## Homo sapiens TRNT1 – CCA tRNA nucleotidyltransferase 1, mitochondrial (entries 1 to 230 of 690)

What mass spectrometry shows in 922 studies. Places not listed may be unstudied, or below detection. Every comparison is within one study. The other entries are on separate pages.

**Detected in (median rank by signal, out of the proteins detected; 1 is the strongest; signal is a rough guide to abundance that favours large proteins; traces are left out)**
* CD4+ CAR-T cells [#260 of 5100 (1 study)]
* KCNR cells [#850 of 8700 (1 study)]
* cervical squamous cell carcinoma cells [#740 of 6300 (1 study)]
* MAST109 cells [#1000 of 8700 (1 study)]
* Mast97 cells [#1100 of 8700 (1 study)]
* giant cell tumor of bone cells [#980 of 7000 (1 study)]
* BT-549 cells [#940 of 5900 (4 studies, 620 to 1900)]
* osteosarcoma cells [#1000 of 7100 (1 study)]
* T2 cells [#860 of 4700 (1 study)]
* BT-474 cells [#1000 of 5800 (4 studies, 670 to 2900)]
* PEO1 cells [#1100 of 6300 (1 study)]
* kidney tubular epithelial cells [#1400 of 9200 (1 study)]
* PANC-1 and stellate cell co-culture [#660 of 2200 (1 study)]
* RC-K8 cells [#1300 of 7800 (1 study)]
* peripheral blood mononuclear cells [#1100 of 6100 (4 studies, 880 to 2400)]
* NB1 cells [#1300 of 8300 (2 studies, 880 to 1800)]
* pericytes [#1200 of 6500 (1 study)]
* ME-1 cells [#1100 of 5800 (1 study)]
* OMM2.5 cells [#860 of 3400 (1 study)]
* LS1034 cells [#1300 of 7900 (1 study)]
* CD4+CCR6+ T cells [#1100 of 5000 (1 study)]
* MDA-MB-231-LM2 cells [#1100 of 5600 (1 study)]
* differentiated neural progenitor cells [#1200 of 5900 (1 study)]
* 143B cells [#1000 of 4500 (1 study)]
* trophectoderm-like cells [#1500 of 8600 (1 study)]
* TEX cells [#1300 of 6800 (1 study)]
* HFFF2 cells [#1300 of 6700 (1 study)]
* Ramos cells [#1200 of 5500 (4 studies, 700 to 1700)]
* pluripotent stem cells [#1200 of 5600 (1 study)]
* HFFF2 cells (Homo sapiens with Human betaherpesvirus 5) [#1300 of 6800 (1 study)]
* midbrain organoids [#1300 of 6300 (1 study)]
* pleura [#1200 of 5500 (1 study)]
* memory T cells [#1200 of 5500 (1 study)]
* HLE-B3 cells [#1100 of 4600 (1 study)]
* LS180 cells [#1700 of 11000 (1 study)]
* PSN1 cells [#1600 of 8900 (1 study)]
* pericytes (Homo sapiens with Human immunodeficiency virus 1 with Severe acute respiratory syndrome coronavirus 2) [#1300 of 6500 (1 study)]
* naive T cells [#1200 of 5400 (1 study)]
* MCF7 and T47D cells [#1400 of 7400 (1 study)]
* osteoblasts [#1400 of 7100 (1 study)]
* SK-MEL-239 cells [#1200 of 4700 (1 study)]
* OECM-1 cells [#1400 of 6700 (1 study)]
* bone marrow mesenchymal stem cells [#1500 of 7100 (1 study)]
* SEM cells [#1600 of 8100 (1 study)]
* U1 cells (Homo sapiens with Human immunodeficiency virus 1) [#1400 of 6400 (1 study)]
* pericytes (Homo sapiens with Severe acute respiratory syndrome coronavirus 2) [#1400 of 6500 (1 study)]
* bone marrow plasma cells [#1200 of 4900 (2 studies, 1000 to 1400)]
* fibroblasts (Homo sapiens with Murine respirovirus) [#1500 of 7300 (1 study)]
* valve interstitial cells [#1500 of 7600 (1 study)]
* CD3+ T cells [#990 of 3100 (1 study)]
* proximal tubular epithelial cells [#1400 of 6400 (1 study)]
* mammary epithelial and breast cancer cell lines [#1200 of 4300 (1 study)]
* lymphoma cell lines [#1700 of 9100 (1 study)]
* A549-ACE2 cells (Homo sapiens with Severe acute respiratory syndrome-related coronavirus) [#1400 of 5700 (1 study)]
* conventional CD4+ T cells [#990 of 3000 (1 study)]
* Huh7 cells (Homo sapiens with SARS coronavirus) [#1500 of 6500 (1 study)]
* OCI-Ly1 cells [#1600 of 7900 (1 study)]
* RMG-1 cells [#930 of 2500 (1 study)]
* A549-ACE2 cells (Homo sapiens with Severe acute respiratory syndrome coronavirus 2) [#1400 of 5700 (3 studies, 840 to 3000)]
* A549-ACE2 cells [#1400 of 5700 (3 studies, 900 to 2900)]
* platelets [#1100 of 3300 (2 studies, 510 to 1600)]
* HL-60 cells [#1400 of 5500 (4 studies, 870 to 2500)]
* THP-1 macrophages (Homo sapiens with Vaccinia virus) [#1600 of 7200 (1 study)]
* SW1463 cells [#1700 of 8600 (1 study)]
* A549-hACE2 cells (Homo sapiens with Severe acute respiratory syndrome coronavirus 2) [#1500 of 6700 (1 study)]
* CHME3 cells [#1200 of 3800 (1 study)]
* T-ALL cells [#1300 of 4800 (2 studies, 1100 to 1600)]
* SKM-1 cells [#1500 of 6000 (1 study)]
* colon cancer cells [#1500 of 6100 (1 study)]
* WaGa cells (Homo sapiens with Merkel cell polyomavirus) [#1200 of 4200 (1 study)]
* A549-hACE2 cells [#1600 of 6700 (1 study)]
* cultured breast cell line [#1600 of 6900 (1 study)]
* MRC-5 cells (Homo sapiens with Simian adenovirus Y25 with Severe acute respiratory syndrome coronavirus 2) [#1500 of 5900 (1 study)]
* MNT-1 cells [#1500 of 5800 (2 studies, 1200 to 1700)]
* LNCaP cells [#1400 of 5000 (8 studies, middle half 1100 to 1600)]
* SW480 and SW620 cells [#1200 of 3700 (1 study)]
* endometrium [#1200 of 4000 (1 study)]
* A549 cells (Homo sapiens with Simian adenovirus Y25 with Severe acute respiratory syndrome coronavirus 2) [#1600 of 6400 (1 study)]
* PLB-985 cells [#1500 of 5900 (1 study)]
* tumor pericytes [#1500 of 5600 (1 study)]
* gastric cancer cell lines [#1700 of 7500 (1 study)]
* Huh7 cells (Homo sapiens with Severe acute respiratory syndrome coronavirus 2) [#1800 of 7600 (1 study)]
* OCI-AML5 cells [#1500 of 5900 (1 study)]
* cortical organoids [#1400 of 4900 (4 studies, 1300 to 1700)]
* epidermis of skin equivalent [#1200 of 3700 (1 study)]
* iPSC-derived dopaminergic neurons [#1900 of 8800 (1 study)]
* IMR-90 cells [#1800 of 7500 (1 study)]
* mobilized peripheral blood CD34+ cells [#1900 of 8300 (1 study)]
* SET-2 cells [#1600 of 5900 (1 study)]
* CD34+ hematopoietic stem/progenitor cells [#1700 of 7000 (1 study)]
* CD4+ T cells [#1800 of 7700 (3 studies, 1700 to 2100)]
* GSC456 glioblastoma stem cells [#1700 of 7000 (1 study)]
* leukemic stem/progenitor cells [#1900 of 7800 (1 study)]
* MCF-7 cells [#1600 of 5400 (25 studies, middle half 1200 to 1700)]
* colorectal cancer organoids [#1700 of 6200 (3 studies, 780 to 1700)]
* SD-1 cells [#1600 of 5700 (1 study)]
* SiHa cells (Homo sapiens with Human papillomavirus type 16) [#1300 of 3900 (1 study)]
* induced neurons [#1900 of 7600 (3 studies, 1600 to 3300)]
* SK-OV-3 cells [#1500 of 4800 (1 study)]
* stem cell-derived cerebral organoids [#1600 of 5600 (1 study)]
* iPSC-derived retinal pigment epithelium [#1900 of 7600 (1 study)]
* prefrontal cortex [#2000 of 8500 (1 study)]
* NCI-H292 cells [#970 of 2000 (1 study)]
* A549 cells (Homo sapiens with Severe acute respiratory syndrome coronavirus 2) [#1500 of 4500 (3 studies, 1400 to 1600)]
* A549 cells (Homo sapiens with Influenza A virus) [#1800 of 7100 (4 studies, 1700 to 2200)]
* regulatory T cells [#1200 of 3100 (1 study)]
* SIG-M5 cells [#1700 of 5800 (1 study)]
* cultured adipocytes [#1700 of 6000 (1 study)]
* N/TERT-1 keratinocytes [#1800 of 6900 (1 study)]
* U-87 MG cells [#1900 of 7400 (3 studies, 1300 to 2100)]
* SNU-C5 cells (Homo sapiens with Escherichia coli) [#2100 of 9100 (1 study)]
* RKO cells [#1600 of 5200 (9 studies, middle half 1300 to 1600)]
* OE19 cells [#1300 of 3200 (1 study)]
* NUGC cells [#1100 of 2200 (1 study)]
* lung adenocarcinoma cells [#1900 of 7100 (2 studies, 1300 to 2500)]
* EOL-1 cells [#1700 of 5900 (1 study)]
* OCI-AML3 cells [#1500 of 4300 (3 studies, 1500 to 2000)]
* iPSC-derived myoblasts [#1700 of 5700 (1 study)]
* SK-MEL-28 cells [#2400 of 11000 (1 study)]
* adrenal gland [#1800 of 6300 (3 studies, 1700 to 3400)]
* NCI-H1568 cells [#1900 of 7200 (1 study)]
* HEL92.1.7 cells [#1700 of 5800 (1 study)]
* A549 cells [#1800 of 6300 (25 studies, middle half 1600 to 2300)]
* T47D cells [#1500 of 4300 (8 studies, middle half 1200 to 1600)]
* SH-SY5Y cells [#2000 of 7500 (13 studies, middle half 1700 to 2300)]
* SNU-C5 cells [#2000 of 8000 (1 study)]
* 22Rv1 cells [#1700 of 5600 (6 studies, 1400 to 2900)]
* BxPC-3 cells [#1300 of 3400 (2 studies)]
* 1321N1 cells [#2400 of 11000 (1 study)]
* NALM-6 cells [#2100 of 8100 (1 study)]
* WM239A cells [#2000 of 7200 (1 study)]
* SaOS-2 cells [#2000 of 7000 (1 study)]
* Hs 578T cells [#1800 of 5600 (2 studies, 1000 to 2500)]
* MCF7-TR cells [#1300 of 3100 (1 study)]
* PeTa cells [#1400 of 3700 (1 study)]
* VCaP cells [#1900 of 6300 (2 studies, 1300 to 2400)]
* Kasumi-1 cells [#1600 of 4500 (3 studies, 1100 to 3100)]
* MV4-11 cells [#1900 of 6300 (6 studies, 1500 to 2800)]
* peripheral blood leukocytes [#1500 of 4100 (1 study)]
* KM12SM cells [#2000 of 6700 (1 study)]
* hESC-derived organoids [#2000 of 7200 (1 study)]
* placenta barrier model [#2000 of 7000 (1 study)]
* colon mucosa [#1700 of 4900 (1 study)]
* fibroblasts (Homo sapiens with Human betaherpesvirus 5) [#2000 of 6900 (1 study)]
* Jurkat cells [#1900 of 6200 (17 studies, middle half 1300 to 2200)]
* KM12L4a cells [#1800 of 5600 (1 study)]
* SW620 cells [#2000 of 6500 (5 studies, 1800 to 2300)]
* cerebral organoids [#1900 of 6100 (6 studies, 1500 to 3200)]
* AMO-1 cells [#1800 of 5300 (1 study)]
* Flp-In T-REx 293 cells [#2300 of 8300 (1 study)]
* dentate gyrus [#1700 of 4900 (1 study)]
* Panc 10.05 cells [#1800 of 5500 (1 study)]
* HMy2.C1R cells [#2200 of 7700 (1 study)]
* pheochromocytoma cells [#1500 of 3600 (1 study)]
* stem cell-derived islets [#1700 of 4700 (1 study)]
* chronic lymphocytic leukemia cells [#1600 of 3800 (3 studies, 1500 to 1700)]
* cultured cancer cells [#2300 of 8300 (1 study)]
* coronary artery endothelial cells [#1600 of 3900 (2 studies, 1500 to 1700)]
* U937 cells [#1900 of 5800 (5 studies, 1500 to 3000)]
* pancreatic tumor [#2300 of 8200 (2 studies, 1700 to 2900)]
* A375 cells [#2000 of 6000 (12 studies, middle half 1900 to 2500)]
* iPSC-derived neural cells [#2300 of 8300 (1 study)]
* H4 neuroglioma cells [#1500 of 3500 (1 study)]
* prostate cancer cells [#2300 of 8400 (2 studies, 2200 to 2500)]
* LUHMES cells [#1700 of 4700 (2 studies, 1700 to 1800)]
* RS4;11 cells [#1900 of 5800 (1 study)]
* MRC-5 cells [#1700 of 4700 (2 studies, 1500 to 2000)]
* iPSC-derived endothelial cells [#2100 of 6700 (1 study)]
* JeKo-1 cells [#1900 of 5500 (1 study)]
* pancreatic neuroendocrine neoplasm [#2100 of 7000 (1 study)]
* SW1990 cells [#2100 of 7000 (1 study)]
* 293T cells (Homo sapiens with Severe acute respiratory syndrome coronavirus 2) [#2200 of 7600 (1 study)]
* prostate tumor orthograft (Homo sapiens with Mus musculus) [#1400 of 3000 (1 study)]
* PL-21 cells [#2000 of 5700 (1 study)]
* KG-1a cells [#2000 of 6000 (1 study)]
* SW480 cells [#2200 of 6900 (7 studies, 1600 to 2700)]
* medulloblastoma tumor [#2400 of 8300 (1 study)]
* astrocytes (Homo sapiens with Human immunodeficiency virus 1 with Severe acute respiratory syndrome coronavirus 2) [#1900 of 5600 (1 study)]
* OKF6/TERT1 cells [#1700 of 4100 (1 study)]
* iPSC-derived cardioids [#1800 of 4600 (1 study)]
* 293T cells [#2300 of 7600 (1 study)]
* bone marrow leukemic blasts [#1200 of 2200 (1 study)]
* Merkel cell carcinoma xenograft tumor (Homo sapiens with Mus musculus) [#2700 of 11000 (1 study)]
* iPSC-derived neurons [#2300 of 7500 (4 studies, 1900 to 2600)]
* NCI-H929 cells [#2400 of 8500 (1 study)]
* peripheral blood leukemia cells [#2000 of 5600 (3 studies, 1900 to 2400)]
* T24 cells [#2300 of 7700 (2 studies, 2000 to 2600)]
* occipital artery [#1700 of 4200 (1 study)]
* KG-1 cells [#2100 of 6000 (1 study)]
* pancreatic cancer cells [#2100 of 6300 (3 studies, 440 to 3000)]
* SeAx cells [#1600 of 3500 (1 study)]
* metastatic pancreatic ductal adenocarcinoma tumor [#2200 of 7000 (1 study)]
* cancer cell lines [#2200 of 6900 (2 studies, 1100 to 3400)]
* A549 cells (Homo sapiens with Human adenovirus C serotype 5) [#2000 of 5600 (1 study)]
* NCI-H1975 cells [#2000 of 5500 (2 studies, 1400 to 2500)]
* HFFF-TERT fibroblasts (Homo sapiens with Vaccinia virus) [#2200 of 6900 (2 studies, 2200 to 2300)]
* brain [#1900 of 5100 (3 studies, 1800 to 2700)]
* iPSC-derived astrocytes (Homo sapiens with JC polyomavirus) [#2300 of 7600 (1 study)]
* neurons [#2000 of 5800 (1 study)]
* articular chondrocytes [#2300 of 7200 (1 study)]
* HFFF-TERT fibroblasts [#2200 of 6900 (2 studies, 2100 to 2400)]
* astrocytes (Homo sapiens with Severe acute respiratory syndrome coronavirus 2) [#2000 of 5600 (1 study)]
* white matter [#2300 of 6900 (1 study)]
* OPM-2 cells [#2400 of 8100 (1 study)]
* mesenchymal stem cells [#2200 of 6300 (3 studies, 2100 to 2700)]
* OE33 cells [#1800 of 4600 (2 studies, 1500 to 2200)]
* liver spheroids [#2100 of 5900 (1 study)]
* mesangial cells [#2300 of 6800 (1 study)]
* iPSC-derived microglia [#2200 of 6700 (2 studies, 1600 to 2900)]
* MOLT-4 cells [#2000 of 5600 (2 studies, 1900 to 2200)]
* cholangiocytes [#2400 of 7500 (1 study)]
* iPSC-derived cardiomyocytes [#2100 of 6000 (7 studies, 1600 to 2800)]
* Flp-In 293 cells [#2400 of 7700 (1 study)]
* N/TERT keratinocytes [#1900 of 4700 (1 study)]
* MM6 cells [#2100 of 5900 (1 study)]
* K562 cells [#2200 of 6000 (22 studies, middle half 1900 to 2700)]
* Mono-Mac-6 cells [#2200 of 6000 (1 study)]
* MEG-01 cells [#2400 of 7300 (2 studies, 2100 to 2700)]
* DU145 cells [#2200 of 6200 (2 studies, 1900 to 2500)]
* LM3 cells [#2000 of 5300 (1 study)]
* AML cells [#2100 of 5800 (4 studies, 1600 to 2500)]
* pancreatic islets [#1900 of 4700 (3 studies, 1300 to 2400)]
* MKL-1 cells (Homo sapiens with Merkel cell polyomavirus) [#1800 of 3900 (1 study)]
* dermal microvascular endothelial cells [#2300 of 6700 (2 studies, 1800 to 2800)]
* HepAD38 cells [#1900 of 4400 (1 study)]
* synovial membrane [#2300 of 7000 (1 study)]
* CD8+ T cells [#1500 of 2800 (2 studies)]
* NB4 cells [#2000 of 4900 (2 studies, 1900 to 2100)]
* urinary bladder [#1900 of 4600 (1 study)]
* breast [#2300 of 6600 (2 studies, 1800 to 2800)]